Metabolites identified by LC-MS/MS in pooled tissues of Ardisia japonica

Ardisia japonica, known as marlberry, is a small evergreen shrub of the primrose family used in traditional Chinese medicine. Several of its tissues were combined into a single reference sample and analysed by liquid chromatography with tandem mass spectrometry. Compounds were named by matching their fragment spectra to reference libraries, so the list records what could be identified rather than how much of each is present.

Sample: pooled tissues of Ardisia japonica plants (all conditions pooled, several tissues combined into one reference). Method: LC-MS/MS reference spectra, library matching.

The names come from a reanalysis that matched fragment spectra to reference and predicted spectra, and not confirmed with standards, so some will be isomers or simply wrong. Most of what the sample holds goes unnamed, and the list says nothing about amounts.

* 2-Isopropylmalic acid
* 4-Hydroxyproline
* 4-Oxododecanedioic acid
* 5'-Methylthioadenosine
* Adenine
* Arginine
* Aspartic acid
* Azelaic acid
* Citric acid
* Dehydroascorbic acid
* Epigallocatechin
* Gallic acid
* Glutamic acid
* Glutamine
* Guanine
* Guanosine
* Histidine
* Jasmonic acid
* Methyl gallate
* N-Acetylphenylalanine
* N-Acetyltryptophan
* Pantothenic acid
* Phenylalanine
* Phosphocholine
* Proline
* Sinapaldehyde
* Syringaldehyde
* Syringic acid
* Tryptophan
* Tyrosine

Alongside common amino acids and nucleobases, the identified compounds include a group of gallate and syringyl phenolics: gallic acid, methyl gallate, epigallocatechin, syringic acid, syringaldehyde and sinapaldehyde. The plant hormone jasmonic acid was also matched. Because names come from library matching on a pooled sample, many abundant metabolites may be missing and individual tissues cannot be told apart.